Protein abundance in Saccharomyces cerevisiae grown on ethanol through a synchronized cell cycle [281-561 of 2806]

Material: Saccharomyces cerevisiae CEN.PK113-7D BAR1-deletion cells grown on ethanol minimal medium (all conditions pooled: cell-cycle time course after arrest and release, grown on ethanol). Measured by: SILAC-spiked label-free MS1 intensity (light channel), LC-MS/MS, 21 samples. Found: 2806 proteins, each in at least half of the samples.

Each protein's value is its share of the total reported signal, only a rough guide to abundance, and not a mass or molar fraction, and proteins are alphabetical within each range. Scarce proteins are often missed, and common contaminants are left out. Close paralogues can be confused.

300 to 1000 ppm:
gene name,protein
ABP1,Actin-binding protein
ACO2,"Homocitrate dehydratase, mitochondrial"
ADE4,Amidophosphoribosyltransferase
ADH6,NADP-dependent alcohol dehydrogenase 6
AHA1,Hsp90 co-chaperone AHA1
AHP1,Peroxiredoxin AHP1
AIM9,"Altered inheritance of mitochondria protein 9, mitochondrial"
APE3,Aminopeptidase Y
ARA1,D-arabinose dehydrogenase [NAD(P)+] heavy chain
ARB1,ABC transporter ATP-binding protein ARB1
ARC1,tRNA-aminoacylation cofactor ARC1
ARG3,Ornithine carbamoyltransferase
ARO2,Chorismate synthase ARO2
ARO3,"Phospho-2-dehydro-3-deoxyheptonate aldolase, phenylalanine-inhibited"
ASN2,Asparagine synthetase [glutamine-hydrolyzing] 2
ATP15,"ATP synthase subunit epsilon, mitochondrial"
ATP16,"ATP synthase subunit delta, mitochondrial"
ATP17,"ATP synthase subunit f, mitochondrial"
ATP18,"ATP synthase subunit J, mitochondrial"
ATP19,"ATP synthase subunit K, mitochondrial"
BAT1,"Branched-chain-amino-acid aminotransferase, mitochondrial"
BAT2,"Branched-chain-amino-acid aminotransferase, cytosolic"
BCY1,cAMP-dependent protein kinase regulatory subunit
BGL2,"Glucan 1,3-beta-glucosidase"
BIO2,"Biotin synthase, mitochondrial"
CAM1,Elongation factor 1-gamma 1
CBF5,H/ACA ribonucleoprotein complex subunit CBF5
CCT3,T-complex protein 1 subunit gamma
CCT4,T-complex protein 1 subunit delta
CCT5,T-complex protein 1 subunit epsilon
CCT7,T-complex protein 1 subunit eta
CCT8,T-complex protein 1 subunit theta
CDC33,Eukaryotic translation initiation factor 4E
CDC37,Hsp90 co-chaperone Cdc37
CDS1,Phosphatidate cytidylyltransferase
CHC1,Clathrin heavy chain
CIR1,Probable electron transfer flavoprotein subunit beta
COX12,"Cytochrome c oxidase subunit 12, mitochondrial"
COX13,"Cytochrome c oxidase subunit 13, mitochondrial"
COX4,"Cytochrome c oxidase subunit 4, mitochondrial"
COX5A,"Cytochrome c oxidase subunit 5A, mitochondrial"
CPR6,Peptidyl-prolyl cis-trans isomerase CPR6
CUB1,Cu(2+) suppressing and bleomycin sensitive protein 1
CYB2,L-lactate dehydrogenase (cytochrome)
DAK1,Dihydroxyacetone kinase 1
DED1,ATP-dependent RNA helicase DED1
DEF1,RNA polymerase II degradation factor 1
DLD1,"D-lactate dehydrogenase [cytochrome] 1, mitochondrial"
DNM1,Dynamin-related protein DNM1
DUG1,Cys-Gly metallodipeptidase DUG1
EGD2,Nascent polypeptide-associated complex subunit alpha
EIS1,Eisosome protein 1
ERG10,Acetyl-CoA acetyltransferase
ERG9,Squalene synthase ERG9
ETR1,"Enoyl-[acyl-carrier-protein] reductase, mitochondrial"
FAA1,Long-chain-fatty-acid--CoA ligase 1
FMP52,"Protein FMP52, mitochondrial"
FOX2,Peroxisomal hydratase-dehydrogenase-epimerase
FRS1,Phenylalanine--tRNA ligase beta subunit
FRS2,Phenylalanine--tRNA ligase alpha subunit
FUN12,Eukaryotic translation initiation factor 5B
GCD11,Eukaryotic translation initiation factor 2 subunit gamma
GCV2,"Glycine dehydrogenase (decarboxylating), mitochondrial"
GCV3,"Glycine cleavage system H protein, mitochondrial"
GDH2,NAD-specific glutamate dehydrogenase
GET3,ATPase GET3
GFA1,Glutamine--fructose-6-phosphate aminotransferase [isomerizing]
GGC1,Mitochondrial GTP/GDP carrier protein 1
GLN1,Glutamine synthetase
GLN4,Glutamine--tRNA ligase
GLO3,ADP-ribosylation factor GTPase-activating protein GLO3
GLR1,Glutathione reductase
GLT1,Glutamate synthase [NADH]
GUA1,GMP synthase [glutamine-hydrolyzing]
GUK1,Guanylate kinase
GVP36,Protein GVP36
HEM2,Delta-aminolevulinic acid dehydratase
HIS1,ATP phosphoribosyltransferase
HIS7,Imidazole glycerol phosphate synthase hisHF
HMF1,Protein HMF1
HNT1,Adenosine 5'-monophosphoramidase HNT1
HOS3,Histone deacetylase HOS3
HPT1,Hypoxanthine-guanine phosphoribosyltransferase
HSP26,Heat shock protein 26
HSP82,ATP-dependent molecular chaperone HSP82
HTA2/HTA1,Histone H2A.2
HTS1,"Histidine--tRNA ligase, mitochondrial"
HXK1,Hexokinase-1
HXK2,Hexokinase-2
HYR1,Glutathione peroxidase-like peroxiredoxin HYR1
ILS1,"Isoleucine--tRNA ligase, cytoplasmic"
ILV1,"Threonine dehydratase, mitochondrial"
IMD3,Inosine-5'-monophosphate dehydrogenase 3
INH1,"F(1)-ATPase inhibitor IF(1), mitochondrial"
KAP123,Importin subunit beta-4
KES1,Oxysterol-binding protein homolog 4
LAP3,"Cysteine proteinase 1, mitochondrial"
LYS1,"Saccharopine dehydrogenase [NAD(+), L-lysine-forming]"
LYS2,L-2-aminoadipate reductase
LYS21,"Homocitrate synthase, mitochondrial"
LYS4,"Homoaconitase, mitochondrial"
MAE1,"NAD-dependent malic enzyme, mitochondrial"
MDH3,"Malate dehydrogenase, peroxisomal"
MDJ1,"DnaJ homolog 1, mitochondrial"
MEF1,"Elongation factor G, mitochondrial"
MET3,Sulfate adenylyltransferase
MGE1,"GrpE protein homolog, mitochondrial"
MIC19,MICOS complex subunit MIC19
MIC60,MICOS complex subunit MIC60
MMF1,"Protein MMF1, mitochondrial"
MSS116,"ATP-dependent RNA helicase MSS116, mitochondrial"
MTD1,Methylenetetrahydrofolate dehydrogenase [NAD(+)]
MVD1,Diphosphomevalonate decarboxylase
MXR1,Peptide methionine sulfoxide reductase
NCE103,Carbonic anhydrase
NDI1,"Rotenone-insensitive NADH-ubiquinone oxidoreductase, mitochondrial"
NIP1,Eukaryotic translation initiation factor 3 subunit C
NOP1,rRNA 2'-O-methyltransferase fibrillarin
NOP58,Nucleolar protein 58
NUM1,Nuclear migration protein NUM1
OM14,Mitochondrial outer membrane protein OM14
OSH7,Oxysterol-binding protein homolog 7
OYE2,NADPH dehydrogenase 2
PAA1,Polyamine N-acetyltransferase 1
PBI2,Protease B inhibitor 2
PDX3,Pyridoxamine 5'-phosphate oxidase
PEP4,Saccharopepsin
PET10,Protein PET10
PHB1,Prohibitin-1
PHB2,Prohibitin-2
PIM1,"Lon protease homolog, mitochondrial"
PMI40,Mannose-6-phosphate isomerase
PRB1,Cerevisin
PRE10,Probable proteasome subunit alpha type-7
PRE5,Proteasome subunit alpha type-6
PRE6,Proteasome subunit alpha type-4
PRE7,Proteasome subunit beta type-6
PRE9,Proteasome subunit alpha type-3
PRO2,Gamma-glutamyl phosphate reductase
PRT1,Eukaryotic translation initiation factor 3 subunit B
PRX1,"Peroxiredoxin PRX1, mitochondrial"
PSA1,Mannose-1-phosphate guanyltransferase
PST2,Protoplast secreted protein 2
PUT2,"Delta-1-pyrroline-5-carboxylate dehydrogenase, mitochondrial"
QCR10,"Cytochrome b-c1 complex subunit 10, mitochondrial"
QCR6,"Cytochrome b-c1 complex subunit 6, mitochondrial"
QCR7,"Cytochrome b-c1 complex subunit 7, mitochondrial"
QCR8,"Cytochrome b-c1 complex subunit 8, mitochondrial"
RDL1,Thiosulfate:glutathione sulfurtransferase
RIM1,"Single-stranded DNA-binding protein RIM1, mitochondrial"
RIP1,"Cytochrome b-c1 complex subunit Rieske, mitochondrial"
RLI1,Translation initiation factor RLI1
RPA190,DNA-directed RNA polymerase I subunit RPA190
RPL15B,Large ribosomal subunit protein eL15B
RPL21B,Large ribosomal subunit protein eL21B
RPL22A,Large ribosomal subunit protein eL22A
RPL37A,Large ribosomal subunit protein eL37A
RPL39,Large ribosomal subunit protein eL39
RPL42B/RPL42A,Large ribosomal subunit protein eL42B
RPL8A,Large ribosomal subunit protein eL8A
RPN1,26S proteasome regulatory subunit RPN1
RPN11,Ubiquitin carboxyl-terminal hydrolase RPN11
RPN12,26S proteasome regulatory subunit RPN12
RPN2,26S proteasome regulatory subunit RPN2
RPN5,26S proteasome regulatory subunit RPN5
RPN6,26S proteasome regulatory subunit RPN6
RPN7,26S proteasome regulatory subunit RPN7
RPP1A,Large ribosomal subunit protein P1A
RPS0A,Small ribosomal subunit protein uS2A
RPS1A,Small ribosomal subunit protein eS1A
RPS21B/RPS21A,Small ribosomal subunit protein eS21B
RPS29A,Small ribosomal subunit protein uS14A
RPS29B,Small ribosomal subunit protein uS14B
RPS7B,Small ribosomal subunit protein eS7B
RPT2,26S proteasome regulatory subunit 4 homolog
RPT4,26S proteasome subunit RPT4
RPT5,26S proteasome regulatory subunit 6A
RPT6,26S proteasome regulatory subunit 8 homolog
RRP5,rRNA biogenesis protein RRP5
RVS167,Reduced viability upon starvation protein 167
SBA1,Co-chaperone protein SBA1
SBP1,Single-stranded nucleic acid-binding protein
SCL1,Proteasome subunit alpha type-1
SEC13,Protein transport protein SEC13
SEC14,SEC14 cytosolic factor
SEC31,Protein transport protein SEC31
SEC6,Exocyst complex component SEC6
SER33,D-3-phosphoglycerate dehydrogenase 2
SES1,"Serine--tRNA ligase, cytoplasmic"
SFA1,S-(hydroxymethyl)glutathione dehydrogenase
SHM1,"Serine hydroxymethyltransferase, mitochondrial"
SIS1,Protein SIS1
SNU13,13 kDa ribonucleoprotein-associated protein
SNZ1,Pyridoxal 5'-phosphate synthase subunit SNZ1
SPE3,Spermidine synthase SPE3
SRO9,RNA-binding protein SRO9
SUB2,ATP-dependent RNA helicase SUB2
SUI2,Eukaryotic translation initiation factor 2 subunit alpha
SUP45,Eukaryotic peptide chain release factor subunit 1
TCP1,T-complex protein 1 subunit alpha
TDH2,Glyceraldehyde-3-phosphate dehydrogenase 2
THR4,Threonine synthase
THS1,"Threonine--tRNA ligase, cytoplasmic"
TIF34,Eukaryotic translation initiation factor 3 subunit I
TIF4631,Eukaryotic initiation factor 4F subunit p150
TIF5,Eukaryotic translation initiation factor 5
TOM40,Mitochondrial import receptor subunit TOM40
TOM70,Mitochondrial import receptor subunit TOM70
TRP3,Multifunctional tryptophan biosynthesis protein
TRR1,Thioredoxin reductase 1
TRX1,Thioredoxin-1
TRX2,Thioredoxin-2
TUB1,Tubulin alpha-1 chain
TYS1,"Tyrosine--tRNA ligase, cytoplasmic"
UBC1,Ubiquitin-conjugating enzyme E2 1
UGP1,UTP--glucose-1-phosphate uridylyltransferase
VAS1,"Valine--tRNA ligase, mitochondrial"
VMA10,V-type proton ATPase subunit G
VMA2,V-type proton ATPase subunit B
VMA4,V-type proton ATPase subunit E
VPS1,Vacuolar protein sorting-associated protein 1
WRS1,"Tryptophan--tRNA ligase, cytoplasmic"
YDR341C,"Arginine--tRNA ligase, cytoplasmic"
YER156C,MYG1 protein YER156C
YHM2,Citrate/oxoglutarate carrier protein
YHR020W,Putative proline--tRNA ligase YHR020W
YMR027W,Damage-control phosphatase YMR027W
YMR099C,Glucose-6-phosphate 1-epimerase
YMR31,"Alpha-ketoglutarate dehydrogenase subunit 4, mitochondrial"
YNK1,Nucleoside diphosphate kinase
YNL247W,Cysteine--tRNA ligase
YPR010C-A,UPF0495 protein YPR010C-A
YRB1,Ran-specific GTPase-activating protein 1
ZWF1,Glucose-6-phosphate 1-dehydrogenase

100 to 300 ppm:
gene name,protein name
ADE16,Bifunctional purine biosynthesis protein ADE16
AIM17,Probable oxidoreductase AIM17
ALD5,"Aldehyde dehydrogenase 5, mitochondrial"
APA1,Protein APA1
ARG8,"Acetylornithine aminotransferase, mitochondrial"
CCT2,T-complex protein 1 subunit beta
CDC3,Cell division control protein 3
COX9,"Cytochrome c oxidase subunit 9, mitochondrial"
CPR5,Peptidyl-prolyl cis-trans isomerase D
EHT1,Medium-chain fatty acid ethyl ester synthase/esterase 2
FSH1,Family of serine hydrolases 1
GAS1,"1,3-beta-glucanosyltransferase GAS1"
GDI1,Rab GDP-dissociation inhibitor
GRE3,NADPH-dependent aldose reductase GRE3
HCA4,ATP-dependent RNA helicase HCA4
HCR1,Eukaryotic translation initiation factor 3 subunit J
MES1,"Methionine--tRNA ligase, cytoplasmic"
MLC1,Myosin light chain 1
MOG1,Nuclear import protein MOG1
NCL1,Multisite-specific tRNA:(cytosine-C(5))-methyltransferase
NPT1,Nicotinate phosphoribosyltransferase
PFY1,Profilin
PRE8,Proteasome subunit alpha type-2
PYP1,Polyol phosphate phosphatase PYP1
RAS2,Ras-like protein 2
RNR2,Ribonucleoside-diphosphate reductase small chain 1
RPL24A,Large ribosomal subunit protein eL24A
RPN9,26S proteasome regulatory subunit RPN9
RPS19B,Small ribosomal subunit protein eS19B
RRP6,Exosome complex exonuclease RRP6
RSC8,Chromatin structure-remodeling complex protein RSC8
RTN1,Reticulon-like protein 1
SAC6,Fimbrin
SEC53,Phosphomannomutase
SUI3,Eukaryotic translation initiation factor 2 subunit beta
SUP35,Eukaryotic peptide chain release factor GTP-binding subunit
TDH1,Glyceraldehyde-3-phosphate dehydrogenase 1
TIF3,Eukaryotic translation initiation factor 4B
TIM44,Mitochondrial import inner membrane translocase subunit TIM44
TPM1,Tropomyosin-1
TRP2,Anthranilate synthase component 1
URA7,CTP synthase 1
YGR054W,Eukaryotic translation initiation factor 2A
YLR179C,Uncharacterized protein YLR179C
YPL225W,Protein PBDC1 homolog
YPR1,Aldehyde reductase YPR1
YRA1,RNA annealing protein YRA1